Fecal metabolome of newly weaned piglets before an oral E. coli challenge (Sus scrofa)

Weaned male Landrace × Large White piglets, housed two per pen on a corn-soybean meal pelleted diet, were assigned to receive a single high oral dose of a pig-pathogenic E. coli strain. That strain carries heat-stable and heat-labile enterotoxins and Shiga toxin Stx2e. These feces were collected from the pen floor one day before dosing, so they represent the pre-infection state. Metabolites were profiled by untargeted gas chromatography time-of-flight mass spectrometry.

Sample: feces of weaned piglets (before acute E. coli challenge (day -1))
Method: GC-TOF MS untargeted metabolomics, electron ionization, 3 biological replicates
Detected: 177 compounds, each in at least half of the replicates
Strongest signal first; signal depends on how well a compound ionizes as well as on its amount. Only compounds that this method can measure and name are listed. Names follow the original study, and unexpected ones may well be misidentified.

Stearic acid
Alanine
Leucine
Valine
Isoleucine
Pyroglutamic acid
Elaidic acid
Palmitic acid
Proline
Glycine
Aspartic acid
Phosphate
Mannitol
Tyrosine
Glutamic acid
Phenylalanine
Serine
Phenylacetic acid
Succinic acid
Uracil
2-Aminobutyric acid
Glycerol
Threonine
Pentadecanoic acid
Methionine
Arachidic acid
Heptadecanoic acid
Isoheptadecanoic acid
2-Hydroxybutyric acid
Myristic acid
Cholesterol
Ethanolamine
Oleic acid
5-Aminovaleric acid
Thymine
Tryptophan
trans-4-Hydroxyproline
2-Ketoisocaproic acid
Behenic acid
2-Hydroxyhexanoic acid
Benzoic acid
Piperidone
Xanthine
Adipic acid
3,4-Dihydroxyhydrocinnamic acid
Urea
1-Deoxyerythritol
beta-Alanine
Lyxitol
alpha-Tocopherol
Arabitol
Pipecolic acid
Arabinose
Lanosterol
Ribose
Malic acid
Hypoxanthine
myo-Inositol
Methionine sulfoxide
Hydrocinnamic acid
3-Hydroxypropionic acid
Glutaric acid
4-Hydroxybutyric acid
2-Hydroxyglutaric acid
3-Aminoglutaric acid
Nicotinic acid
Lignoceric acid
Fumaric acid
Dihydrocholesterol
Histidine
3-Hydroxybutyric acid
Palmitoleic acid
3-Aminoisobutyric acid
Pelargonic acid
Uric acid
Linoleic acid
Sarcosine
Pseudouridine
Pyruvic acid
MG 18:1
6-Hydroxynicotinic acid
Hydroxycarbamic acid
Norvaline
Chimyl alcohol
4-Hydroxybenzoic acid
Inosine
2-Oxoglutaric acid
Citric acid
2-Aminoadipic acid
Nonadecanoic acid
N-Acetylglutamic acid
Adenine
Glycerol 3-phosphate
2-Oxoadipic acid
Hexadecane
1,3-Propanediol
Tyrosol
Glutamine
Xylitol
Batyl alcohol
Gamma-tocopherol
Asparagine
Glycolic acid
4-Hydroxyphenylacetic acid
Octadecanol
Deoxyguanosine
3-Phenyllactic acid
Quinolinic acid
Thymidine
Oleamide
Indole-3-acetic acid
1,5-Anhydroglucitol
1-Hexadecanol
N-Acetylputrescine
Pantothenic acid
2-Deoxyerythritol
Ribitol
Malonic acid
Maltose
Parabanic acid
Glycerol 3-galactoside
2-Isopropylmalic acid
MG 16:0
Oxalic acid
Ala-Ala
Lithocholic acid
Erythritol
Urocanic acid
Guanine
4-Hydroxymandelic acid
3-(3-Hydroxyphenyl)propionic acid
Cellobiose
N-Acetylaspartic acid
Aminomalonic acid
Arachidonic acid
Cysteine
2,4-Diaminobutyric acid
Capric acid
Inositol 4-phosphate
3-Ureidopropionic acid
Phytanic acid
Homoserine
Creatinine
Docosahexaenoic acid
Indole-3-lactic acid
Citramalic acid
4-Hydroxyphenyllactic acid
Indole-3-propionic acid
Melezitose
Orotic acid
Isothreonic acid
Gondoic acid
2-Methylglutaric acid
Maltotriose
2,6-Diaminopimelic acid
Phosphoethanolamine
Lactose
Sphingosine
N-Acetylhexosamine
2-Deoxytetronic acid
3-Hydroxyphenylacetic acid
Sucrose
3-Hydroxy-3-methylglutaric acid
Pimelic acid
O-Acetylserine
3,6-Anhydrogalactose
3,6-Anhydroglucose
Threonic acid
Taurine
Biphenyl
Threitol
Glucoheptulose
Ketohexose
Sophorose
3-Hydroxybenzoic acid
Glucose 6-phosphate
4-Pyridoxic acid

Stearic acid and alanine lead, followed by the branched-chain amino acids, pyroglutamic acid, elaidic acid and palmitic acid. The sugar alcohol mannitol also ranks fairly high.